HVO_0421 – arNOG04375 family protein (homolog to PilT-type ATPase), Haloferax volcanii

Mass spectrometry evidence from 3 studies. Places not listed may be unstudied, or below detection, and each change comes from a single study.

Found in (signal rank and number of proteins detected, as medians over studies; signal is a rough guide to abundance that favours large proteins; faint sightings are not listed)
cultured cells [rank 160 of 2100 (2 studies, 110 to 220)]

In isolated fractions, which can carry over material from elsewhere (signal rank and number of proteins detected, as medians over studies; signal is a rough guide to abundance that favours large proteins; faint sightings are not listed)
cultured cells, membranes [rank 280 of 2200 (1 study)]
cultured cells, soluble fraction [rank 330 of 2200 (1 study)]